## Rattus norvegicus Yod1 – Ubiquitin thioesterase OTU1

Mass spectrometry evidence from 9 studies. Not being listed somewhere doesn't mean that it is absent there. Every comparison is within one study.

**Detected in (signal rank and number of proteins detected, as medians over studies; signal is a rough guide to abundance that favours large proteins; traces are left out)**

blood; no. 240 of 1400 (1 study)
cerebrospinal fluid; no. 280 of 990 (1 study)
liver; no. 1900 of 4600 (3 studies, 900 to 4800)
testis; no. 2900 of 4200 (2 studies, 2000 to 3800)

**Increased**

spinal cord injury vs sham-operated control [T10 spinal cord tissue of adult female rats]: quantified only in injury (n=3)

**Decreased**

bronchopulmonary dysplasia model with vehicle vs sham [lungs of neonatal rats]: quantified only in Sham (n=6)